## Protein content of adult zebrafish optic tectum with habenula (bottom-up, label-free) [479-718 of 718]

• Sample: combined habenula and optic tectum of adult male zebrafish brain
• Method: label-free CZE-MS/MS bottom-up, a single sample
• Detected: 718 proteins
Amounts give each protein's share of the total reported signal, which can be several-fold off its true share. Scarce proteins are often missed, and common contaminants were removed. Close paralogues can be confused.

| gene name | accession | protein name | share (%) |
| --- | --- | --- | --- |
| phb | Q7T1D8 | Prohibitin | 0.025 |
| micos13 | Q1LUK1 | MICOS complex subunit MIC13 | 0.025 |
| LOC567924 | A0A8M2B2S2 | Neurofilament medium polypeptide isoform X2 | 0.025 |
| rps16 | Q1LWH1 | 40S ribosomal protein S16 | 0.025 |
| sfxn1 | Q6DC00 | Sidoreflexin | 0.025 |
| dnm1b | A0A8M2BCU8 | dynamin GTPase | 0.025 |
| calr | F1Q8W8 | Calreticulin | 0.025 |
| scg2b | A0JMK6 | Secretogranin-2b | 0.025 |
| si:dkey-28b4.8 | F1Q7N8 | Calcium-transporting ATPase | 0.024 |
| btbd17b | A0A2R8QB83 | BTB/POZ domain-containing protein 17-like isoform X2 | 0.024 |
| syncrip | A0A8M3ALA5 | Heterogeneous nuclear ribonucleoprotein Q isoform X3 | 0.024 |
| pcp4l1 | Q7T133 | Novel protein | 0.024 |
| rufy3 | Q58EH3 | Protein RUFY3 | 0.024 |
| ran | P79735 | GTP-binding nuclear protein Ran | 0.024 |
| nars1 | A0A8N7TDX3 | asparagine--tRNA ligase | 0.024 |
| psmd2 | Q6PHK7 | 26S proteasome non-ATPase regulatory subunit 2 | 0.024 |
| hnrnpd | A0A8M9QC46 | Heterogeneous nuclear ribonucleoprotein D | 0.024 |
| cyb5r3 | Q6NYE6 | NADH-cytochrome b5 reductase | 0.024 |
| puraa | Q6JIZ2 | Pur-alpha | 0.024 |
| negr1 | A0A4W4 | Kilon | 0.024 |
| rps3 | Q7ZVD9 | DNA-(apurinic or apyrimidinic site) lyase | 0.024 |
| hsd17b10 | Q5XJS8 | 3-hydroxyacyl-CoA dehydrogenase type-2 | 0.024 |
| dlst | Q7ZVL3 | Dihydrolipoyllysine-residue succinyltransferase component of 2-oxoglutarate dehydrogenase complex, mitochondrial | 0.024 |
| ndufv2 | Q6PBX8 | NADH dehydrogenase [ubiquinone] flavoprotein 2, mitochondrial | 0.024 |
| rps15 | Q6Q421 | 40S ribosomal protein S15 | 0.024 |
| st13 | Q6NX98 | Hsc70-interacting protein | 0.023 |
| taldo1 | Q6P6Y0 | Transaldolase | 0.023 |
| septin5a | Q6PBW0 | Septin | 0.023 |
| mdh1b | Q7ZSY2 | Malate dehydrogenase | 0.023 |
| map1lc3a | Q6NX90 | Microtubule-associated protein 1 light chain 3 alpha | 0.023 |
| arpc1a | Q7ZUQ0 | Actin-related protein 2/3 complex subunit | 0.023 |
| gphna | A0A8M9PE84 | Gephyrin isoform X1 | 0.023 |
| serpina1 | Q5SPJ4 | Serine (Or cysteine) proteinase inhibitor, clade A (Alpha-1 antiproteinase, antitrypsin), member 1 | 0.023 |
| tmod2 | Q66I39 | Tropomodulin-2 | 0.023 |
| atp6v1d | Q7ZVX8 | V-type proton ATPase subunit D | 0.023 |
| elavl1a | Q9PTK5 | ELAV-like protein | 0.023 |
| cyfip1 | Q90YM8 | Cytoplasmic FMR1-interacting protein 1 homolog | 0.023 |
| cntn1a | Q8AXZ4 | Contactin-1a | 0.022 |
| eef1b2 | Q7ZV16 | Elongation factor 1-beta | 0.022 |
| phb2a | Q6PC13 | Prohibitin | 0.022 |
| eef2b | Q6P3J5 | Elongation factor 2b | 0.022 |
| wu:fa96d06 | A0A2R8QPP7 | C-terminal-binding protein 1 isoform X1 | 0.022 |
| hnrnpl | A0A8M9PX80 | Heterogeneous nuclear ribonucleoprotein L isoform X1 | 0.022 |
| phgdh | F1QEY8 | D-3-phosphoglycerate dehydrogenase | 0.022 |
| me2 | A5PN55 | Malic enzyme | 0.022 |
| nrcama | A0A8M2BC02 | Neuronal cell adhesion molecule isoform X1 | 0.022 |
| actn4 | A0A8M9QH34 | Alpha-actinin-4 isoform X6 | 0.022 |
| map1b | B2ZZ14 | Microtubule-associated protein 1B | 0.022 |
| ndufa9a | F6NP87 | NADH dehydrogenase [ubiquinone] 1 alpha subcomplex subunit 9, mitochondrial | 0.022 |
| syn2a | F1R0A8 | Synapsin IIa | 0.021 |
| nefl | Q29RE8 | Neurofilament, light polypeptide | 0.021 |
| tufm | Q5BJ17 | Elongation factor Tu | 0.021 |
| efhd2 | Q1LVD7 | EF-hand domain family, member D2 | 0.021 |
| ndrg3b | A0A8M3AY71 | Protein NDRG3 isoform X4 | 0.021 |
| nme2b.1 | Q9IAD3 | Nucleoside diphosphate kinase | 0.021 |
| nova1 | A0A8M2BCK7 | Neuro-oncological ventral antigen 1 isoform X1 | 0.021 |
| canx | Q7SYE1 | Calnexin precursor | 0.02 |
| scamp1 | Q6P0B3 | Secretory carrier-associated membrane protein | 0.02 |
| snx12 | Q6NYP1 | Sorting nexin 12 | 0.02 |
| sv2bb | X1WCQ3 | Synaptic vesicle glycoprotein 2B | 0.02 |
| hmgb2b | Q66IB6 | High mobility group box 2b | 0.02 |
| psmb1 | Q6DRF3 | Proteasome subunit beta type-1 | 0.02 |
| slc2a3a | A0A8M2B5Y7 | Solute carrier family 2, facilitated glucose transporter member 3 isoform X1 | 0.02 |
| elavl4 | A0A0R4IEW8 | ELAV-like protein 4 | 0.02 |
| mao | Q6NSN2 | Amine oxidase [flavin-containing] | 0.02 |
| hspa8b | F1R9V3 | Heat shock cognate 70 kDa protein | 0.02 |
| bckdha | Q4VBU0 | 2-oxoisovalerate dehydrogenase subunit alpha | 0.02 |
| pfn2b | A0A0R4IPL1 | Profilin | 0.02 |
| actr1b | Q7ZUZ2 | Actin related protein 1, centractin | 0.02 |
| gnaz | A0A0G2LAU9 | Guanine nucleotide binding protein (G protein), alpha z polypeptide | 0.02 |
| nucks1a | Q66I37 | Nuclear casein kinase and cyclin-dependent kinase substrate 1 | 0.019 |
| prkar2aa | A9C3T0 | Protein kinase, cAMP-dependent, regulatory, type II, alpha A | 0.019 |
| si:ch211-288g17.3 | A3KPI6 | Chromosomal protein D1 | 0.019 |
| ndufa8 | Q6PC22 | NADH dehydrogenase [ubiquinone] 1 alpha subcomplex subunit 8 | 0.019 |
| ckmb | Q7T306 | creatine kinase | 0.019 |
| dlat | Q804C3 | Acetyltransferase component of pyruvate dehydrogenase complex | 0.019 |
| dbnlb | E7EXG2 | Drebrin-like b | 0.019 |
| etfb | Q7ZV76 | Electron transfer flavoprotein subunit beta | 0.019 |
| ndufb9 | Q567Y4 | NADH dehydrogenase [ubiquinone] 1 beta subcomplex subunit 9 | 0.019 |
| mri1 | A9JRE2 | Methylthioribose-1-phosphate isomerase | 0.019 |
| eef1g | Q6PE25 | Elongation factor 1-gamma | 0.019 |
| histh1l1 | Q568D0 | Histone H1-like | 0.019 |
| ck2a1 | Q6IQV0 | Casein kinase II alpha 1 subunit | 0.019 |
| rbm4.3 | Q6NXC1 | RNA-binding motif protein 4.3 | 0.019 |
| rps12 | Q6PC90 | 40S ribosomal protein S12 | 0.019 |
| ncam1b | A0A8M3B0V3 | Neural cell adhesion molecule 1b isoform X1 | 0.019 |
| gna11a | B3DI16 | Gna11 protein | 0.018 |
| slc25a22a | F8W494 | Mitochondrial glutamate carrier 1-like | 0.018 |
| ppp1cb | Q1JPZ8 | Serine/threonine-protein phosphatase | 0.018 |
| slc32a1 | A1L1T3 | Solute carrier family 32 (GABA vesicular transporter), member 1 | 0.018 |
| hnrnpdl | Q7SXN2 | Heterogeneous nuclear ribonucleoprotein D-like isoform X2 | 0.018 |
| bcat1 | A0A8M2BBX5 | Branched-chain-amino-acid aminotransferase | 0.018 |
| hnrnpa0l | Q7ZU48 | Heterogeneous nuclear ribonucleoprotein A0,-like | 0.018 |
| apcs | A0A8M1Q134 | Pentraxin family member | 0.018 |
| csrp1b | A1L2A2 | Cysteine and glycine-rich protein 1 | 0.018 |
| pdia3 | A0A8M1NXI0 | Protein disulfide-isomerase | 0.017 |
| gnao1b | Q6P967 | Guanine nucleotide-binding protein (G protein), alpha-activating activity polypeptide O, b | 0.017 |
| txn2 | Q6P131 | Thioredoxin 2 | 0.017 |
| zgc:100918 | Q641M4 | Ras-related protein rab7-like | 0.017 |
| psmb5 | Q6IQD0 | Proteasome subunit beta | 0.017 |
| etfa | Q7ZUS9 | Electron transfer flavoprotein subunit alpha | 0.017 |
| rps5 | Q6PC80 | 40S ribosomal protein S5 isoform X1 | 0.017 |
| actr3 | Q6PUQ3 | ARP3 actin-related protein 3-like protein | 0.017 |
| rpl12 | Q7ZUG1 | Large ribosomal subunit protein uL11 | 0.016 |
| nfasca | C0L978 | Neurofascin isoform X2 | 0.016 |
| zgc:86647 | Q6IQR5 | Isocitrate dehydrogenase | 0.016 |
| synj1 | E9QHF3 | phosphoinositide 5-phosphatase | 0.016 |
| rps14 | Q6PBW3 | 40S ribosomal protein S14 | 0.016 |
| ddt | Q6IQL4 | D-dopachrome decarboxylase | 0.016 |
| mapk1 | Q7ZW72 | Mitogen-activated protein kinase | 0.016 |
| atp2b3a | B0S5H1 | Calcium-transporting ATPase | 0.016 |
| dctn2 | Q7T3H1 | Dynactin subunit 2 | 0.016 |
| usp5 | Q4V973 | Ubiquitin carboxyl-terminal hydrolase | 0.016 |
| echs1 | Q7ZZ04 | Enoyl CoA hydratase, short chain, 1, mitochondrial | 0.015 |
| nsfl1c | Q5U3U1 | NSFL1 cofactor p47 | 0.015 |
| pea15 | E7FEH9 | Astrocytic phosphoprotein PEA-15 | 0.015 |
| idh1 | A0A8M2BF40 | Isocitrate dehydrogenase | 0.015 |
| apoa4b.1 | Q3B7G4 | Apolipoprotein A-IV | 0.015 |
| yjefn3 | Q1LVI2 | YjeF N-terminal domain-containing 3 | 0.015 |
| rps26l | Q6PBZ2 | 40S ribosomal protein S26 | 0.015 |
| shmt2 | A9LDD9 | glycine hydroxymethyltransferase | 0.015 |
| pip4k2aa | B3DJ34 | Phosphatidylinositol 5-phosphate 4-kinase type-2 alpha | 0.015 |
| mapre2 | A0A8M3AW64 | Microtubule-associated protein RP/EB family member 2 isoform X1 | 0.015 |
| rbbp9 | Q1MT41 | Hydrolase RBBP9 | 0.015 |
| idh3g | F1QZA4 | Isocitrate dehydrogenase | 0.015 |
| scamp5 | Q6P0C7 | Secretory carrier-associated membrane protein 5 | 0.015 |
| ranbp1 | Q6NWK3 | RAN-binding protein 1 | 0.015 |
| rps27a | Q7SXA3 | Ubiquitin-ribosomal protein eS31 fusion protein | 0.015 |
| slc44a1b | A0A8M9PZF9 | Choline transporter-like protein | 0.015 |
| cbr1l | Q9DF44 | carbonyl reductase (NADPH) | 0.015 |
| rps8 | P62247 | Small ribosomal subunit protein eS8 | 0.014 |
| atp2a3 | F1Q4P9 | Calcium-transporting ATPase | 0.014 |
| dynlrb1 | Q7ZUX8 | Dynein light chain roadblock | 0.014 |
| cand1 | Q802V5 | Cullin-associated NEDD8-dissociated protein 1 | 0.014 |
| hspa4b | Q7ZUM5 | Heat shock 70 kDa protein 4 | 0.014 |
| rpl32 | Q24JV1 | 60S ribosomal protein L32 | 0.014 |
| cndp1 | A0A8M1P6T9 | Uncharacterized protein LOC619255 precursor | 0.014 |
| eno3 | Q6TH14 | phosphopyruvate hydratase | 0.014 |
| palm1a | Q568R7 | Paralemmin | 0.014 |
| ndufs2 | F1Q4N4 | NADH dehydrogenase [ubiquinone] iron-sulfur protein 2, mitochondrial | 0.014 |
| sb:cb604 | A0A8M6Z4F8 | Breast carcinoma-amplified sequence 1 isoform X11 | 0.014 |
| qdpra | A7YT77 | Qdpra protein | 0.014 |
| cct4 | Q6PH46 | T-complex protein 1 subunit delta | 0.014 |
| vamp1a | Q6PBJ3 | VAMP/synaptobrevin | 0.013 |
| hsdl2 | Q6P5L8 | Hydroxysteroid dehydrogenase-like protein 2 | 0.013 |
| hnrnpa3 | A0A8M1P4F7 | Heterogeneous nuclear ribonucleoprotein A3 | 0.013 |
| ndufb4 | Q6PBK0 | NADH dehydrogenase [ubiquinone] 1 beta subcomplex subunit 4 | 0.013 |
| acanb | A0A8M9PR78 | Aggrecan core protein isoform X2 | 0.013 |
| hnrnpa0a | F1QS28 | Heterogeneous nuclear ribonucleoprotein A0 | 0.013 |
| LOC100004582 | A0A8M1PZQ6 | Uncharacterized protein isoform X2 | 0.013 |
| dgki | A0A8M3ARE4 | Diacylglycerol kinase | 0.013 |
| gabrb2a | A0A8M2BKD0 | Gamma-aminobutyric acid receptor subunit beta-2 isoform X1 | 0.013 |
| eif4h | A0A0R4ICV9 | Eukaryotic translation initiation factor 4H | 0.013 |
| hspa12a | A0A8M6YT54 | Heat shock 70 kDa protein 12A isoform X3 | 0.012 |
| si:ch211-222l21.1 | E7F290 | Prothymosin alpha | 0.012 |
| flot2a | Q98TZ8 | Flotillin-2a | 0.012 |
| ppp3ccb | A0A8M2B1V9 | Serine/threonine-protein phosphatase | 0.012 |
| arpc4 | Q6NZZ2 | Actin-related protein 2/3 complex subunit 4 | 0.012 |
| pitpnab | A0A8M1RHH5 | Phosphatidylinositol transfer protein alpha isoform | 0.012 |
| hsp90b1 | Q7T3L3 | Chaperone protein GP96 | 0.012 |
| ddx39aa | A2AWA1 | RNA helicase | 0.012 |
| prkcbb | Q7SY24 | Protein kinase C beta type | 0.012 |
| cct8 | Q7ZU96 | T-complex protein 1 subunit theta | 0.012 |
| alyref | A7MBY2 | THO complex subunit 4 | 0.012 |
| sec22bb | Q7SXP0 | Vesicle-trafficking protein SEC22b-B | 0.011 |
| mbpb | F8W4C1 | Myelin basic protein | 0.011 |
| rpl19 | Q6P5L3 | Large ribosomal subunit protein eL19 | 0.011 |
| l1cama | A0A8M2B9E7 | Neural cell adhesion molecule L1.2 isoform X2 | 0.011 |
| pnpo | A0A8M1P3D4 | pyridoxal 5-phosphate synthase | 0.011 |
| sumo3/sumo3l/sumo2 | Q6DI05 | Small ubiquitin-related modifier 3 | 0.011 |
| cpt1aa | Q1MTA9 | carnitine O-palmitoyltransferase | 0.011 |
| pdcd6ip | B8JLR1 | Programmed cell death 6-interacting protein | 0.011 |
| rpl23a | Q6Q416 | 60S ribosomal protein L23a | 0.011 |
| LOC100006895 | A0A8M1QLT2 | Alpha-2-macroglobulin-like | 0.011 |
| srsf5a | F8W2Y8 | Serine and arginine-rich-splicing factor 5a | 0.011 |
| cdc37 | Q7ZV56 | Hsp90 co-chaperone Cdc37 | 0.01 |
| myhz1.3 | B8A569 | Myosin heavy chain, fast skeletal muscle | 0.01 |
| map2k1 | Q4V947 | Dual specificity mitogen-activated protein kinase kinase 1 | 0.01 |
| rpl27a | Q6P2M0 | Large ribosomal subunit protein uL15 | 0.01 |
| cat | Q9PT92 | Catalase | 0.01 |
| fam49al | Q6DC29 | Family with sequence similarity 49 member A,-like | 0.01 |
| myh11a | A0A8M9QAD3 | Myosin-11 isoform X2 | 0.0097 |
| phyhipl | A4QNW7 | Phytanoyl-CoA hydroxylase-interacting protein-like | 0.0097 |
| zgc:123103 | Q3B7G2 | Zgc:123103 | 0.0096 |
| camkva | A0A8M3ATL1 | CaM kinase-like vesicle-associated a | 0.0095 |
| LOC103911757 | A0A8M3B6E2 | Cell adhesion molecule CEACAM5 isoform X9 | 0.0094 |
| si:dkey-85n7.5 | A4IG87 | Protein Z-dependent protease inhibitor precursor | 0.0094 |
| rpl30 | Q7ZUG6 | Large ribosomal subunit protein eL30 | 0.0094 |
| aldh7a1 | Q803R9 | aldehyde dehydrogenase (NAD(+)) | 0.0091 |
| twf1b | Q6DKF4 | Twf1b protein | 0.0091 |
| me3 | A4QPA0 | Malic enzyme | 0.009 |
| ampd2b | B8JIS9 | AMP deaminase | 0.009 |
| scamp3 | Q5U3I3 | Secretory carrier-associated membrane protein | 0.0088 |
| cct2 | Q6PBW6 | T-complex protein 1 subunit beta | 0.0087 |
| aifm1 | A0A8M3AS24 | Apoptosis-inducing factor 1, mitochondrial isoform X3 | 0.0087 |
| dlg3 | A0A8M9QGS9 | Disks large homolog 3 isoform X2 | 0.0087 |
| map4k4 | A0A8M9QB07 | Mitogen-activated protein kinase kinase kinase kinase 4 isoform X2 | 0.0087 |
| hnrnpul1l | A0A8M1RF06 | Heterogeneous nuclear ribonucleoprotein U-like protein 1 isoform X1 | 0.0086 |
| myh10 | A0A8N7USR7 | Myosin-10 isoform X6 | 0.0084 |
| gnb2l1 | O42248 | Small ribosomal subunit protein RACK1 | 0.0083 |
| LOC798868 | A0A8M9P7E4 | Cytoplasmic dynein 1 intermediate chain 1-like | 0.0082 |
| bcan | A4JYN2 | Brevican core protein | 0.0082 |
| rpl3 | Q6Q418 | 60S ribosomal protein L3 | 0.0078 |
| rps6 | Q6DHL6 | 40S ribosomal protein S6 | 0.0077 |
| epb41l3a | Q68EI5 | Band 4.1-like protein 3 | 0.0077 |
| gnb5a/gnb5b | A1L271 | Guanine nucleotide-binding protein subunit beta-5a | 0.0077 |
| nefmb | B0S553 | Neurofilament medium chain b | 0.0076 |
| cldn19 | A0A8M6Z120 | Claudin | 0.0073 |
| hnrnpm | A0A8M1NZJ3 | Heterogeneous nuclear ribonucleoprotein M isoform X3 | 0.0071 |
| pbxip1b | A0A8M6Z1S6 | Pre-B-cell leukemia transcription factor-interacting protein 1 isoform X2 | 0.0071 |
| psma1 | Q6DGX8 | Proteasome subunit alpha type | 0.007 |
| ahsg2 | A5WWI5 | Alpha-2-HS-glycoprotein 2 | 0.0068 |
| esd | Q567K2 | S-formylglutathione hydrolase | 0.0067 |
| h3f3a/zgc:113984 | Q6PI20 | Histone H3.3 | 0.0067 |
| tomm70a | Q6PBY6 | Mitochondrial import receptor subunit TOM70 | 0.0061 |
| ogt.1 | Q5GA10 | UDP-N-acetylglucosamine--peptide N-acetylglucosaminyltransferase 110 kDa subunit | 0.0061 |
| psmc6 | Q6DRD2 | 26S protease regulatory subunit 10B | 0.0061 |
| coq3 | Q6DHK4 | Ubiquinone biosynthesis O-methyltransferase, mitochondrial | 0.0059 |
| cadm4 | Q5U3R8 | Cadm4 protein | 0.0057 |
| zgc:152830 | Q08CQ0 | Uncharacterized protein LOC767682 | 0.0055 |
| ahsg1 | Q800S8 | Alpha-2-HS-glycoprotein precursor | 0.0054 |
| ndufs3 | Q566S4 | NADH dehydrogenase [ubiquinone] iron-sulfur protein 3, mitochondrial | 0.0054 |
| ccdc136b | E7FCY3 | Coiled-coil domain-containing 136b | 0.0054 |
| ppp1caa | Q6NSN6 | Serine/threonine-protein phosphatase | 0.0052 |
| mapta | A0A8M9QEI5 | Microtubule-associated protein | 0.0051 |
| pcmt | Q92047 | Protein-L-isoaspartate(D-aspartate) O-methyltransferase | 0.0051 |
| ppp1cc | A0A0R4IZT6 | Serine/threonine-protein phosphatase | 0.0049 |
| gna11b | Q5RKP9 | Guanine nucleotide-binding protein (G protein), alpha 11b (Gq class) | 0.0048 |
| pvrl2l | A0A8M6YUI4 | Poliovirus receptor-related 2 like isoform X2 | 0.0044 |
| c9 | B8A565 | Complement component 9 | 0.0043 |
| acaa2 | Q7ZVG1 | 3-ketoacyl-CoA thiolase, mitochondrial | 0.0042 |
| ppp1r14aa | Q567W8 | Protein phosphatase 1, regulatory (Inhibitor) subunit 14A | 0.0041 |
| wdr7 | A0A8M6YX38 | WD repeat-containing protein 7 | 0.004 |
| psd3l | A0A8M9PTT3 | PH and SEC7 domain-containing protein 3 | 0.0029 |
| akap8l | A0A8M6Z319 | A-kinase anchor protein 8-like isoform X1 | 0.0026 |
| slc17a7a | A3QK31 | MGC163045 protein | 0.0024 |
| actba | Q7ZVI7 | Actin, cytoplasmic 1 | 0.0021 |
| ncana | F1QEZ8 | Neurocan core protein | 0.0015 |
| h1-0 | Q6NYV3 | H1.0 linker histone | 0.0014 |
| pam | A0A8M2B2D2 | Peptidyl-glycine alpha-amidating monooxygenase isoform X1 | 0.00098 |